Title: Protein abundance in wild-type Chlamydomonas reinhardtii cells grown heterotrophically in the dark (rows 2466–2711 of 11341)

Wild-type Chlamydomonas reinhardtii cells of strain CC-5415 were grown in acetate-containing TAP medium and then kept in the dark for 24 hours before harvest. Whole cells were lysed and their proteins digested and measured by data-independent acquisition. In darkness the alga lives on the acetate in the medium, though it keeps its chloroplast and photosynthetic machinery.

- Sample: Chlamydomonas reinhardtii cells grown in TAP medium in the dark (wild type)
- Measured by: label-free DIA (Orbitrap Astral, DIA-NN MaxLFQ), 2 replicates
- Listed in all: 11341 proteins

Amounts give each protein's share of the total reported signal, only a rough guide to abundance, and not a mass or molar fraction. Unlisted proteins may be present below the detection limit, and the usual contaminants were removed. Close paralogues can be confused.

CHLRE_03g196850v5 (U3 small nucleolar RNA-associated protein 15 C-terminal domain-containing protein): 35 ppm; CHLRE_03g157950v5 (Uncharacterized protein): 35 ppm; CHLRE_08g368700v5 (SET domain-containing protein): 35 ppm; CHLRE_01g034451v5 (UBX domain-containing protein): 35 ppm; CHLRE_12g544900v5 (Ubiquitin-like domain-containing protein): 35 ppm; CHLRE_08g370900v5 (Regulator of chromosome condensation): 35 ppm; CHLRE_05g233300v5 (diphthine methyl ester synthase): 35 ppm; CHLRE_04g218500v5 (ShKT domain-containing protein): 35 ppm; CHLRE_12g504950v5 (Uricase): 35 ppm; CHLRE_01g038950v5 (Selenoprotein F): 35 ppm; CHLRE_02g080150v5 (Flagellar associated protein): 35 ppm; CHLRE_08g358522v5 (Peptidase C1A papain C-terminal domain-containing protein): 35 ppm; CHLRE_17g738200v5 (PRC-barrel domain-containing protein): 35 ppm; CHLRE_16g678851v5 (PsbP C-terminal domain-containing protein): 35 ppm; CHLRE_12g543100v5 (tRNA (adenine(58)-N(1))-methyltransferase non-catalytic subunit TRM6): 35 ppm; CHLRE_03g207150v5 (Amine oxidase domain-containing protein): 35 ppm; CHLRE_12g560800v5 (Peptidase M20 dimerisation domain-containing protein): 35 ppm; CHLRE_17g722150v5 (3-ketoacyl-CoA synthase): 35 ppm; CHLRE_16g665200v5 (Uncharacterized protein): 35 ppm; CHLRE_16g685277v5 (Uncharacterized protein): 35 ppm; CHLRE_16g681238v5 (TrmE-type G domain-containing protein): 35 ppm; CHLRE_09g386756v5 (Methyltransferase FkbM domain-containing protein): 35 ppm; CHLRE_06g297750v5 (Splicing factor 3a, subunit 3): 35 ppm; CHLRE_06g306700v5 (EF-hand domain-containing protein): 35 ppm.
CHLRE_05g242858v5 (Uncharacterized protein): 35 ppm; CHLRE_16g664700v5 (SURF1-like protein): 35 ppm; CHLRE_01g050600v5 (Uncharacterized protein): 35 ppm; CHLRE_16g653300v5 (BZIP domain-containing protein): 35 ppm; CHLRE_09g402256v5 (Uncharacterized protein): 35 ppm; CHLRE_03g155001v5 (isoamylase): 35 ppm; CHLRE_11g478750v5 (peptidylprolyl isomerase): 35 ppm; CHLRE_06g291900v5 (Phosducin domain-containing protein): 35 ppm; CHLRE_01g023750v5 (Uncharacterized protein): 35 ppm; CHLRE_12g552850v5 (GCVT N-terminal domain-containing protein): 35 ppm; CHLRE_17g736900v5 (Uncharacterized protein): 35 ppm; CHLRE_03g173600v5 (Ubiquitin-like domain-containing protein): 35 ppm; CHLRE_01g030550v5 (UBA domain-containing protein): 35 ppm; IFT27 (Intraflagellar transport protein 27): 35 ppm; CHLRE_12g549000v5 (Pherophorin domain-containing protein): 35 ppm; CHLRE_01g053000v5 (Glycerol-3-phosphate dehydrogenase [NAD(+)]): 34 ppm; CHLRE_03g169350v5 (Uncharacterized protein): 34 ppm; CHLRE_14g623300v5 (tRNA 4-demethylwyosine synthase (AdoMet-dependent)): 34 ppm; CHLRE_06g255950v5 (Uncharacterized protein): 34 ppm; CHLRE_12g554400v5 (Uncharacterized protein): 34 ppm; CHLRE_02g080350v5 (Ubiquitin carboxyl-terminal hydrolase): 34 ppm; CHLRE_12g555951v5 (CMP/dCMP-type deaminase domain-containing protein): 34 ppm; CHLRE_01g059252v5 (Uncharacterized protein): 34 ppm; CHLRE_06g306400v5 (Aminotransferase class I/classII large domain-containing protein): 34 ppm.
CHLRE_06g278086v5 (Uncharacterized protein): 34 ppm; CHLRE_09g391652v5 (Nucleolar complex protein 2): 34 ppm; CHLRE_06g299700v5 (SOUL heme-binding protein): 34 ppm; CHLRE_02g110500v5 (K Homology domain-containing protein): 34 ppm; CHLRE_12g549700v5 (K Homology domain-containing protein): 34 ppm; CHLRE_06g281350v5 (Lon protease homolog): 34 ppm; CHLREDRAFT_174358 (1-acyl-sn-glycerol-3-phosphate acyltransferase CHLREDRAFT_174358): 34 ppm; CHLRE_16g658526v5 (Uncharacterized protein): 34 ppm; CHLRE_16g662200v5 (CYTH domain-containing protein): 34 ppm; CHLRE_09g394399v5 (Sas10 C-terminal domain-containing protein): 34 ppm; CHLRE_10g425700v5 (Uncharacterized protein): 34 ppm; CHLRE_02g142200v5 (Glutathione S-transferase): 34 ppm; CHLRE_04g215600v5 (Thiol methyltransferase 2): 34 ppm; CHLRE_17g705900v5 (Uncharacterized protein): 34 ppm; CHLRE_07g349200v5 (Uncharacterized protein): 34 ppm; CHLRE_12g518650v5 (3-beta hydroxysteroid dehydrogenase/isomerase domain-containing protein): 34 ppm; CHLRE_17g725450v5 (Uncharacterized protein): 34 ppm; CHLRE_03g183900v5 (Uncharacterized protein): 34 ppm; CHLRE_16g668150v5 (Flagellar associated protein): 34 ppm; CHLRE_07g344600v5 (D-3-phosphoglycerate dehydrogenase): 34 ppm; CHLRE_03g173000v5 (Uncharacterized protein): 34 ppm; Cre06.g278345_4532.1.p: 34 ppm; CHLRE_09g395769v5 (Uncharacterized protein): 34 ppm; CHLRE_16g657300v5 (Uncharacterized protein): 34 ppm.
CHLRE_03g183050v5 (Uncharacterized protein): 34 ppm; CHLRE_07g336300v5 (Uncharacterized protein): 34 ppm; CHLRE_03g170350v5 (Uncharacterized protein): 34 ppm; CHLRE_08g378750v5 (Uncharacterized protein): 34 ppm; CHLRE_06g306800v5 (non-specific serine/threonine protein kinase): 34 ppm; CHLRE_07g326450v5 (PX domain-containing protein): 34 ppm; CHLRE_17g710100v5 (Ribosome biogenesis protein WDR12 homolog): 34 ppm; CHLRE_01g007774v5 (RING-type domain-containing protein): 34 ppm; CHLRE_05g235450v5 (Protein kinase domain-containing protein): 34 ppm; CHLRE_13g606150v5 (Transmembrane protein): 34 ppm; CHLRE_12g492600v5 (FAS1 domain-containing protein): 34 ppm; CreCp.g802336_4532.1.p: 34 ppm; CHLRE_16g664000v5 (SET domain-containing protein): 34 ppm; CHLRE_12g556600v5 (NADP-dependent glyceraldehyde-3-phosphate dehydrogenase): 34 ppm; CHLRE_12g505150v5 (Tbc2 translation factor, chloroplastic): 34 ppm; CHLRE_08g381450v5 (Uncharacterized protein): 34 ppm; CHLRE_01g033832v5 (DEAD box RNA helicase): 34 ppm; CHLRE_11g478128v5 (ABC transporter domain-containing protein): 34 ppm; CHLRE_07g348700v5 (Wbp11/ELF5/Saf1 N-terminal domain-containing protein): 34 ppm; CHLRE_05g234661v5 (AAA+ ATPase domain-containing protein): 33 ppm; CHLRE_08g368900v5 (Alanine--tRNA ligase): 33 ppm; CHLRE_13g590600v5 (Phosphodiesterase): 33 ppm; CHLRE_07g342920v5 (Xaa-Pro dipeptidase): 33 ppm; CHLRE_01g031750v5 (RNA-binding protein NOB1): 33 ppm.
CHLRE_16g687200v5 (Uncharacterized protein): 33 ppm; CHLRE_02g091850v5 (Enoyl-CoA hydratase): 33 ppm; CHLRE_08g385900v5 (Bola-like protein): 33 ppm; CHLRE_11g467610v5 (GB1/RHD3-type G domain-containing protein): 33 ppm; CHLRE_02g077550v5 (Pherophorin domain-containing protein): 33 ppm; CHLRE_16g675602v5 (OST3/OST6 family protein): 33 ppm; Cre10.g435500_4532.1.p: 33 ppm; CHLRE_03g183250v5 (Uncharacterized protein): 33 ppm; CHLRE_10g430700v5 (Uncharacterized protein): 33 ppm; CHLRE_06g283300v5 (Uncharacterized protein): 33 ppm; CHLRE_17g709350v5 (Uncharacterized protein): 33 ppm; CHLRE_02g075150v5 (DNA-directed RNA polymerase subunit beta): 33 ppm; CHLRE_08g363700v5 (Uncharacterized protein): 33 ppm; CHLRE_07g346418v5 (SET domain-containing protein): 33 ppm; CHLRE_01g055000v5 (Nudix hydrolase domain-containing protein): 33 ppm; CHLRE_12g545300v5 (ENTH domain-containing protein): 33 ppm; CHLRE_11g467527v5 (sterol 22-desaturase): 33 ppm; CHLRE_06g310100v5 (Protein kinase domain-containing protein): 33 ppm; CHLRE_02g089900v5 (Secretory carrier-associated membrane protein): 33 ppm; CHLRE_02g088300v5 (Carbohydrate kinase PfkB domain-containing protein): 33 ppm; CHLRE_13g579901v5 (Protease Do-like PDZ domain-containing protein): 33 ppm; CHLRE_06g249300v5 (Actin-related protein): 33 ppm; CHLRE_06g275300v5 (NFACT RNA-binding domain-containing protein): 33 ppm; CHLRE_01g049900v5 (Uncharacterized protein): 33 ppm.
CHLRE_13g573900v5 (Uncharacterized protein): 33 ppm; CHLRE_03g176500v5 (Uncharacterized protein): 33 ppm; CHLRE_01g051400v5 (ER lumen protein-retaining receptor): 33 ppm; CHLRE_16g676550v5 (Uncharacterized protein): 33 ppm; CHLRE_09g407650v5 (Uncharacterized protein): 33 ppm; CHLRE_03g178300v5 (Pre-mRNA-splicing factor 38): 33 ppm; CHLRE_07g313185v5 (RNA polymerase Rpb4/RPC9 core domain-containing protein): 33 ppm; CHLRE_17g718650v5 (Uncharacterized protein): 33 ppm; CHLRE_12g506000v5 (Uncharacterized protein): 33 ppm; CHLRE_10g447000v5 (Uncharacterized protein): 33 ppm; CHLRE_03g159750v5 (Vacuolar protein-sorting-associated protein 36): 33 ppm; CHLRE_08g365450v5 (Uncharacterized protein): 33 ppm; CHLRE_13g606200v5 (SAM-dependent MTase RsmB/NOP-type domain-containing protein): 33 ppm; CHLRE_10g419750v5 (Plastid-encoded RNA polymerase subunit alpha): 33 ppm; CHLRE_16g682251v5 (DUF4470 domain-containing protein): 33 ppm; CHLRE_12g498200v5 (Uncharacterized protein): 33 ppm; CHLRE_06g284000v5 (BSD domain-containing protein): 32 ppm; CHLRE_12g528950v5 (PUM-HD domain-containing protein): 32 ppm; CHLRE_17g717350v5 (tRNA dimethylallyltransferase): 32 ppm; CHLRE_02g084050v5 (Translocation protein SEC62): 32 ppm; CHLRE_03g149650v5 (carotenoid 9,10-dioxygenase): 32 ppm; CHLRE_02g107550v5 (Uncharacterized protein): 32 ppm; CHLRE_03g185200v5 (Calcineurin-like phosphoesterase domain-containing protein): 32 ppm; CHLRE_01g051000v5 (Methyltransferase domain-containing protein): 32 ppm.
CHLRE_10g432050v5 (Cilia-and flagella-associated protein 96): 32 ppm; CHLRE_09g387000v5 (Uncharacterized protein): 32 ppm; CHLRE_06g279250v5 (WIBG Mago-binding domain-containing protein): 32 ppm; CHLRE_02g076800v5 (Delta(14)-sterol reductase ERG24): 32 ppm; CHLRE_10g462700v5 (Pre-mRNA cleavage factor Im 25 kDa subunit): 32 ppm; CHLRE_12g491500v5 (NEDD8-activating enzyme E1 catalytic subunit): 32 ppm; CHLRE_16g664350v5 (AB hydrolase-1 domain-containing protein): 32 ppm; CHLRE_13g570550v5 (CMP/dCMP-type deaminase domain-containing protein): 32 ppm; CHLRE_10g434850v5 (Right handed beta helix domain-containing protein): 32 ppm; CHLRE_01g021850v5 (RNA helicase): 32 ppm; CHLRE_16g665800v5 (Starch synthase, chloroplastic/amyloplastic): 32 ppm; CHLRE_16g650500v5 (ApaG domain-containing protein): 32 ppm; CHLRE_06g254800v5 (Splicing factor 3B subunit 4): 32 ppm; CHLRE_01g051800v5 (Aminotransferase class I/classII large domain-containing protein): 32 ppm; CHLRE_01g012300v5 (Nudix hydrolase domain-containing protein): 32 ppm; CHLRE_09g407801v5 (Protein kinase domain-containing protein): 32 ppm; CHLRE_12g495250v5 (Uncharacterized protein): 32 ppm; CHLRE_13g575850v5 (NAD(P)-binding domain-containing protein): 32 ppm; CHLRE_07g349300v5 (Uncharacterized protein): 32 ppm; CHLRE_14g629000v5 (Nucleotide-diphospho-sugar transferase domain-containing protein): 32 ppm; CHLRE_02g086850v5 (Uncharacterized protein): 32 ppm; CHLRE_12g485550v5 (hydroxymethylglutaryl-CoA lyase): 32 ppm; Cre01.g800102_4532.1.p: 32 ppm; CHLRE_08g358552v5 (Uncharacterized protein): 32 ppm.
CHLRE_12g496200v5 (Exportin-T): 32 ppm; Cre03.g183850_4532.1.p: 32 ppm; CHLRE_12g557252v5 (ELMO domain-containing protein): 32 ppm; CHLRE_03g189350v5 (DUF7148 domain-containing protein): 32 ppm; CHLRE_09g388282v5 (Small ribosomal subunit protein bS18c): 32 ppm; CHLRE_05g248600v5 (HMA domain-containing protein): 32 ppm; CHLRE_07g344350v5 (signal peptidase I): 32 ppm; CHLRE_08g365600v5 (thiamine phosphate synthase): 32 ppm; CHLRE_01g017500v5 (SBDS): 32 ppm; CHLRE_06g279750v5 (Methionine aminopeptidase): 32 ppm; CHLRE_16g657850v5 (J domain-containing protein): 31 ppm; CHLRE_10g442400v5 (G10 protein): 31 ppm; CHLRE_11g474950v5 (Uncharacterized protein): 31 ppm; Cre08.g376550_4532.1.p: 31 ppm; CHLRE_13g580050v5 (AAA+ ATPase domain-containing protein): 31 ppm; CHLRE_05g245550v5 (1-phosphatidylinositol 4-kinase): 31 ppm; CHLRE_01g034050v5 (Aminotransferase class I/classII large domain-containing protein): 31 ppm; CHLRE_03g205650v5 (Ubiquitin-like domain-containing protein): 31 ppm; CHLRE_09g402404v5 (EF-hand domain-containing protein): 31 ppm; CHLRE_10g442000v5 (Uncharacterized protein): 31 ppm; CHLRE_06g284600v5 (Uncharacterized protein): 31 ppm; CHLRE_12g484350v5 (CBS domain-containing protein): 31 ppm; CHLRE_06g301450v5 (Uncharacterized protein): 31 ppm; CHLRE_09g416500v5 (Uncharacterized protein): 31 ppm.
CHLRE_12g507450v5 (Uncharacterized protein): 31 ppm; CHLRE_09g401330v5 (Uncharacterized protein): 31 ppm; Cre06.g800642_4532.1.p: 31 ppm; CHLRE_07g319500v5 (glutathione gamma-glutamylcysteinyltransferase): 31 ppm; CHLRE_04g217750v5 (Uncharacterized protein): 31 ppm; CHLRE_06g260200v5 (Uncharacterized protein): 31 ppm; CHLRE_12g546650v5 (E2 ubiquitin-conjugating enzyme): 31 ppm; Cre03.g200431_4532.1.p: 31 ppm; CHLRE_03g209505v5 (Protein kinase domain-containing protein): 31 ppm; CHLRE_01g015750v5 (NIPSNAP domain-containing protein): 31 ppm; CHLRE_05g230900v5 (Phosphatidic acid phosphatase type 2/haloperoxidase domain-containing protein): 31 ppm; CHLRE_05g236150v5 (Uncharacterized protein): 31 ppm; CHLRE_11g480800v5 (UTP23 sensor motif region domain-containing protein): 31 ppm; CHLRE_02g095105v5 (Uncharacterized protein): 31 ppm; CHLRE_12g524200v5 (Signal peptidase complex subunit 2): 31 ppm; CHLRE_01g026900v5 (FAD-binding domain-containing protein): 31 ppm; CHLRE_10g456100v5 (NAD(P)H dehydrogenase (quinone)): 31 ppm; CHLRE_07g328850v5 (non-specific serine/threonine protein kinase): 31 ppm; CHLRE_12g533100v5 (CHRD domain-containing protein): 31 ppm; CHLRE_03g206593v5 (MYND-type domain-containing protein): 31 ppm; CHLRE_09g407600v5 (Thiaminase-2/PQQC domain-containing protein): 31 ppm; CHLRE_10g433100v5 (Uncharacterized protein): 31 ppm; CHLRE_17g706850v5 (Transmembrane protein 115): 31 ppm; CHLRE_13g586350v5 (Photolyase/cryptochrome alpha/beta domain-containing protein): 31 ppm.
Cre06.g306350_4532.1.p: 31 ppm; CHLRE_06g294700v5 (PLAT domain-containing protein): 31 ppm; CHLRE_12g548700v5 (Uncharacterized protein): 31 ppm; CHLRE_02g078939v5 (Cryptochrome DASH): 31 ppm; CHLRE_01g045640v5 (Carbohydrate kinase PfkB domain-containing protein): 31 ppm; CHLRE_17g726650v5 (Nucleolar protein 16): 31 ppm; CHLRE_02g081600v5 (procollagen-proline 4-dioxygenase): 31 ppm; CHLRE_01g055400v5 (Srp40 C-terminal domain-containing protein): 31 ppm; CHLRE_16g680900v5 (DNA-directed RNA polymerase subunit): 31 ppm; CHLRE_13g569350v5 (Flavanone 4-reductase): 31 ppm; CHLRE_01g000600v5 (NLE domain-containing protein): 31 ppm; CHLRE_16g653700v5 (PH domain-containing protein): 31 ppm; Cre05.g245450_4532.1.p: 31 ppm; CHLRE_07g316050v5 (J domain-containing protein): 31 ppm; CHLRE_13g570350v5 (ABC1 atypical kinase-like domain-containing protein): 31 ppm; CHLRE_05g241650v5 (acylaminoacyl-peptidase): 31 ppm; CHLRE_06g283800v5 (Uncharacterized protein): 31 ppm; CHLRE_09g399300v5 (peptidylprolyl isomerase): 30 ppm; CHLRE_17g718350v5 (Signal recognition particle receptor subunit beta): 30 ppm; CHLRE_07g348500v5 (S1 motif domain-containing protein): 30 ppm; CHLRE_17g725301v5 (RRM domain-containing protein): 30 ppm; CHLRE_01g035850v5 (COP-II coat subunit): 30 ppm; CHLRE_13g577450v5 (glycerol-3-phosphate dehydrogenase): 30 ppm; CHLRE_10g428050v5 (Uncharacterized protein): 30 ppm.
CHLRE_11g467751v5 (Histone deacetylase domain-containing protein): 30 ppm; CHLRE_12g545850v5 (Uncharacterized protein): 30 ppm; Cre17.g707950_4532.1.p: 30 ppm; CHLRE_12g551950v5 (Protein LHCP TRANSLOCATION DEFECT): 30 ppm; CHLRE_15g640900v5 (Thioesterase domain-containing protein): 30 ppm; CHLRE_10g445600v5 (Bms1-type G domain-containing protein): 30 ppm.